Homo sapiens DNAI1 – Dynein axonemal intermediate chain 1

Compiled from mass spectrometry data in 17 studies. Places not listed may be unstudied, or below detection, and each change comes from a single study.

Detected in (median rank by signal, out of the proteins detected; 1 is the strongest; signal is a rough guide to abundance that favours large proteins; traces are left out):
sperm | no. 680 of 3300 (8 studies, middle half 600 to 1000)
nasal epithelium ALI culture | no. 930 of 4300 (1 study)
nasal epithelium ALI culture (Homo sapiens with Severe acute respiratory syndrome coronavirus 2) | no. 960 of 4300 (1 study)
air-liquid interface bronchial epithelial cultures (Homo sapiens with Rhinovirus C) | no. 780 of 1900 (1 study)
honeycomb cyst airway | no. 1100 of 3500 (1 study)
small airway | no. 1200 of 2600 (1 study)
lung airway cells | no. 930 of 1500 (1 study)
testis | no. 1800 of 5700 (1 study)
bronchoalveolar lavage fluid | no. 2500 of 4600 (1 study)
bronchial epithelial cells | no. 2400 of 3700 (1 study)

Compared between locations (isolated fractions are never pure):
FOXJ1-positive vs FOXJ1-negative epithelium [laser-microdissected epithelial cells from human fallopian tube lesions and high-grade serous carcinoma]: 3.5x higher (n=25)

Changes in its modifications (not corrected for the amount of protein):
T699 phosphorylation (Q9UI46): 8 days vs 0 min of differentiation [human pluripotent stem cells differentiating into cerebral organoids]: 1.5x lower (n=4)